**Homo sapiens Outer dynein arm-docking complex subunit 3 (ODAD3)**

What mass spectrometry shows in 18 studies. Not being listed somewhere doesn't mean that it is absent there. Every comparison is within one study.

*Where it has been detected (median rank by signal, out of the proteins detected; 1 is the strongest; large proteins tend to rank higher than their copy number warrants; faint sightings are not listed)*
  bronchoalveolar lavage fluid — rank 830 of 4600 (1 study)
  nasal epithelium ALI culture — rank 990 of 4300 (1 study)
  nasal epithelium ALI culture (Homo sapiens with Severe acute respiratory syndrome coronavirus 2) — rank 1000 of 4300 (1 study)
  sperm — rank 1000 of 4000 (7 studies, 300 to 1900)
  honeycomb cyst airway — rank 1200 of 3500 (1 study)
  small airway — rank 1100 of 2600 (1 study)
  bronchial epithelial cells — rank 1400 of 3700 (1 study)
  air-liquid interface bronchial epithelial cultures (Homo sapiens with Rhinovirus C) — rank 1100 of 1900 (1 study)
  adrenal gland — rank 2400 of 6900 (2 studies, 2400 to 2500)
  SUM159PT cells — rank 3000 of 5500 (1 study)
  ovarian tumor — rank 4400 of 8900 (1 study)
  exocrine pancreas parenchyma — rank 4000 of 5900 (1 study)

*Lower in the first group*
  adrenocortical tumour vs normal adrenal tissue, in adrenal gland tissue from children: 2.5× (n=32)
  neoplastic parenchyma vs histologically healthy acinar parenchyma, in microdissected parenchymal regions of pancreas from pancreatic ductal adenocarcinoma patients: 2.9× (n=9)
  iPSC 201B7 vs parental dermal fibroblasts, in human induced pluripotent stem cells 201B7 vs human dermal fibroblasts HDF1388 in culture: quantified only in Fibroblasts (n=3)